CELE_M01E5.3, RNase NYN domain-containing protein in Caenorhabditis elegans

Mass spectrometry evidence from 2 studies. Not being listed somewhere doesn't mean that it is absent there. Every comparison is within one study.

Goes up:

* ufd-3 mutant vs wild type, in whole Caenorhabditis elegans worms: 2× (n=3)

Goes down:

* UV-B (60 mJ/cm2, 6 h) vs mock treatment, in whole L1 larvae of Caenorhabditis elegans (wild type N2): 1.9× (n=5)
* UV-B (60 mJ/cm2, 6 h) vs mock treatment, in whole L1 larvae of Caenorhabditis elegans lin-52(n771) mutants: 2.3× (n=5)